**SCS2 – Vesicle-associated membrane protein-associated protein SCS2 in Saccharomyces cerevisiae**

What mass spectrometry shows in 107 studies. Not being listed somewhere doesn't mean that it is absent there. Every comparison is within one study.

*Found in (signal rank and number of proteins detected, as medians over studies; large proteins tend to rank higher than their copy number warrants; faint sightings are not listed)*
- colonies [#370 of 2500 (1 study)]
- meiotic cells [#450 of 2600 (1 study)]
- cultured cells [#490 of 2800 (89 studies, middle half 360 to 630)]

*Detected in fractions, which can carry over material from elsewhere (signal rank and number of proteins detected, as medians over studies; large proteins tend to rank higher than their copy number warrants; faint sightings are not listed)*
- cultured cells, ER membranes, Elo3 immunoisolation [#19 of 2100 (1 study)]
- cultured cells, ER membranes, Rtn1 immunoisolation [#30 of 1600 (1 study)]
- cultured cells, vacuolar membrane [#50 of 2600 (1 study)]
- cultured cells, 6,000 g pellet [#88 of 4000 (1 study)]
- cultured cells, 3,000 g pellet [#130 of 3900 (1 study)]
- cultured cells, 1,000 g pellet [#140 of 3900 (1 study)]
- cultured cells, 12,000 g pellet [#170 of 3600 (1 study)]
- cultured cells, insoluble fraction [#160 of 3000 (2 studies, 160 to 170)]
- cultured cells, vacuoles [#120 of 1600 (4 studies, 74 to 140)]
- cultured cells, carbonate-washed membranes [#200 of 2900 (1 study)]
- cultured cells, 24,000 g pellet [#430 of 3400 (1 study)]
- cultured cells, nucleus [#440 of 3300 (1 study)]
- cultured cells, mitochondria [#540 of 3000 (3 studies, 120 to 620)]
- cultured cells, crude membranes [#620 of 3500 (1 study)]
- cultured cells, ribosomes [#550 of 1900 (1 study)]
- cultured cells, chromatin [#1100 of 4000 (1 study)]

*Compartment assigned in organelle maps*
- endoplasmic reticulum [yeast cells]

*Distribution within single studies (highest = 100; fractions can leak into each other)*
- fractions of cultured cells: ER membranes, Rtn1 immunoisolation 100, carbonate-washed membranes 17, crude membranes 6, whole 4
- fractions of cultured cells: 6,000 g pellet 100, 3,000 g pellet 94, 1,000 g pellet 76, 12,000 g pellet 41, down to cytosol 1

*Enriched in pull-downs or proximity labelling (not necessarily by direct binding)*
- wild-type uS5-FTP pull-down vs FTP alone — FTP affinity purifications from Saccharomyces cerevisiae cells — quantified only in uS5 wild type (n=4)
- His-Hsc82 pull-down vs untagged strain pull-down — cobalt-affinity pull-downs from UV-irradiated Saccharomyces cerevisiae W303 cells — 2.7-fold (n=3)
- ALFA-tagged Lcb1 pull-down vs untagged control pull-down — anti-ALFA pull-downs from Saccharomyces cerevisiae cells — 5.8-fold (n=3)
- ALFA-tagged Lcb1 lacking transmembrane helix 1 pull-down vs untagged control pull-down — anti-ALFA pull-downs from Saccharomyces cerevisiae cells — 2.3-fold (n=3)

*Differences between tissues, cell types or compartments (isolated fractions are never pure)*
- pellet vs supernatant fraction, unstressed — high-speed sedimentation fractions of cross-linked lysate of Saccharomyces cerevisiae cells expressing Myc-tagged Tpk3 — 2.6-fold higher (n=3)
- Elo3-isolated ER membranes vs whole cell lysate — Saccharomyces cerevisiae cells expressing Elo3 bait grown in SCD complete medium — 24-fold higher (n=3)
- Rtn1-isolated ER membranes vs whole cell lysate — Saccharomyces cerevisiae cells expressing Rtn1 bait grown in SCD complete medium — 27-fold higher (n=3)

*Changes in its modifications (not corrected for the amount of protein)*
- S106 phosphorylation (P40075): starvation vs exponential growth — Saccharomyces cerevisiae BY4741 cells — 1.6-fold lower (n=2)
- S128 phosphorylation (P40075): nitrogen starvation vs exponential growth, wild type — Saccharomyces cerevisiae wild-type cells grown in synthetic dextrose complete medium — 5-fold higher (n=6)
- S153 phosphorylation (P40075): heat shock vs exponential growth, both untreated — Saccharomyces cerevisiae cells grown in SD medium — quantified only in heat shock untreated (n=3)
- T173 phosphorylation (P40075): nitrogen starvation vs exponential growth, wild type — Saccharomyces cerevisiae wild-type cells grown in synthetic dextrose complete medium — 1.6-fold lower (n=6)
- T200 phosphorylation (P40075): nitrogen starvation vs exponential growth, wild type — Saccharomyces cerevisiae wild-type cells grown in synthetic dextrose complete medium — 1.5-fold higher (n=6)
- T204 phosphorylation (P40075): rim15 deletion vs wild type, both treated with rapamycin for 1 h — Saccharomyces cerevisiae cells grown in synthetic dextrose complete medium — 2.9-fold lower (n=3)
- T204 phosphorylation (P40075): rapamycin for 1 h vs untreated, in npr1 deletion cells — Saccharomyces cerevisiae cells grown in synthetic dextrose complete medium — 2.6-fold higher (n=3)
- T204 phosphorylation (P40075): 8 days of starvation vs exponential growth, both untreated — Saccharomyces cerevisiae cells grown in SD medium — 2.6-fold higher (n=3)
- T204 phosphorylation (P40075): nitrogen starvation vs exponential growth, wild type — Saccharomyces cerevisiae wild-type cells grown in synthetic dextrose complete medium — 1.8-fold higher (n=6)